Plasma acidic metabolites in Friedreich's ataxia patients versus healthy controls (HILIC LC-MS, negative mode)

Friedreich's ataxia is an inherited neurodegenerative disease caused by a shortage of frataxin, a mitochondrial protein needed to assemble iron-sulfur clusters. EDTA plasma from patients and from healthy controls was extracted with methanol. A targeted panel of organic acids and other polar metabolites was then measured by hydrophilic-interaction chromatography and Orbitrap mass spectrometry in negative ion mode.

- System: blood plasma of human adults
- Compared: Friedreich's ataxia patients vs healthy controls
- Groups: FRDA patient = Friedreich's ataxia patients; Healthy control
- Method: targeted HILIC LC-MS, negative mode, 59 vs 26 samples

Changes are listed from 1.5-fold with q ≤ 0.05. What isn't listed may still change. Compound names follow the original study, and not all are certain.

Of 58 compounds tested, 1 was higher and none lower in “FRDA patient” than in “Healthy control”.

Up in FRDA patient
3-Methoxytyrosine: 1.5×, 49/59 agree.

3-Methoxytyrosine (3-O-methyldopa), which is made from L-DOPA by catechol-O-methyltransferase, is higher in patients (about 1.5-fold). It is among the weakest signals in the panel, and medication or diet in the patients is a possible source that this design cannot rule out. Citric acid cycle intermediates are not among the metabolites that pass the test for a difference.